# PA14_57110 – Small-conductance mechanosensitive channel, Pseudomonas aeruginosa

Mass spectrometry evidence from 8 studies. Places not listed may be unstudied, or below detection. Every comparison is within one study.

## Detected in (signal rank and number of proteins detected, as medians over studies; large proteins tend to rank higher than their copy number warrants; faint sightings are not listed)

cultured cells: rank 790 of 2600 (7 studies, 520 to 1300)

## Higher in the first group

10 µM calprotectin vs untreated, in Pseudomonas aeruginosa PA14 cells grown in metal-replete chemically defined medium: 1.8× (n=5)
3 h vs 1 h of growth, in Pseudomonas aeruginosa PA14 liquid cultures: 2× (n=4)
6 h vs 1 h of growth, in Pseudomonas aeruginosa PA14 liquid cultures: 1.8× (n=4)
10 h vs 1 h of growth, in Pseudomonas aeruginosa PA14 liquid cultures: 2× (n=4)

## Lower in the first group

nutrient-replete growth vs 48 h nitrogen starvation, in Pseudomonas aeruginosa UCBPP-PA14 cells in MOPS minimal medium: 1.9× (n=4)